# IFIT2 Interferon induced protein with tetratricopeptide repeats 2, Sus scrofa [A0A5G2RAZ6]

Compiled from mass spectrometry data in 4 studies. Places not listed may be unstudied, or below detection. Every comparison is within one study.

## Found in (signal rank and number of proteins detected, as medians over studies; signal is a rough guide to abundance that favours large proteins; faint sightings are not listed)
- lung [rank 2800 of 6100 (1 study)]
- lung [rank 3100 of 4600 (1 study)]
- endometrium [rank 3300 of 5100 (1 study)]
- left atrium [rank 3600 of 5200 (1 study)]

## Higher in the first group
- lung biopsies of anaesthetised Yorkshire pigs; endpoint after lipopolysaccharide-induced lung injury vs before injury: 1.8-fold (n=5)